**Zinc finger protein 324B (ZNF324B) in Homo sapiens**

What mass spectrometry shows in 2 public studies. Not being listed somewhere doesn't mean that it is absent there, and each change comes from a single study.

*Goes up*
- day 7 of neuronal induction vs undifferentiated iPSCs, in human iPSC-derived cells carrying doxycycline-inducible NGN2, cultured feeder-free: 5.6-fold (n=3)
- day 14 of neuronal induction vs undifferentiated iPSCs, in human iPSC-derived cells carrying doxycycline-inducible NGN2, cultured feeder-free: 5.4-fold (n=3)

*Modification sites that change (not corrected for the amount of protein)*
- Y143 phosphotyrosine (Q6AW86): BTK L528W vs wild-type BTK, both DMSO-treated, in human TMD8 lymphoma cells expressing BTK: 1.6-fold lower (n=2)
- Y143 phosphotyrosine (Q6AW86): pirtobrutinib vs DMSO in wild-type BTK cells, in human TMD8 lymphoma cells expressing BTK: 1.5-fold lower (n=2)